NOL6 Nucleolar protein 6, Gallus gallus

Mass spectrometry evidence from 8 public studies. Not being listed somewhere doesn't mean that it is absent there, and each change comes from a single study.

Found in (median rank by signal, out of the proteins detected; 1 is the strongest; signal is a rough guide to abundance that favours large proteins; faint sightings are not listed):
* DT40 cells — #430 of 4100 (1 study)
* chondrogenic micromass culture — #1400 of 5900 (1 study)
* bursa of Fabricius (Gallus gallus with Reticuloendotheliosis virus) — #1400 of 5600 (1 study)
* midbrain — #2100 of 5800 (1 study)
* liver — #2500 of 5300 (1 study)

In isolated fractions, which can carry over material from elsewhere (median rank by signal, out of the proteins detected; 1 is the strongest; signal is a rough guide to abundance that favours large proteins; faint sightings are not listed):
* cultured cells, chromosome scaffold — #53 of 200 (2 studies, 23 to 83)
* DT40 cells, chromatin — #250 of 4200 (1 study)

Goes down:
* day 15 vs day 1 of chondrogenic culture [chondrogenic micromass cultures from chicken embryonic limb bud chondroprogenitor cells]: 1.7-fold (n=3)
* day 6 vs day 1 of chondrogenic culture [chondrogenic micromass cultures from chicken embryonic limb bud chondroprogenitor cells]: 2.2-fold (n=3)

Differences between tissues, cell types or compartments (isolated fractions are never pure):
* migrasomes (collagen) vs cell body [Gallus gallus embryo cells]: 1.8-fold lower (n=3)
* migrasomes (trypsin) vs cell body [Gallus gallus embryo cells]: 1.8-fold lower (n=2)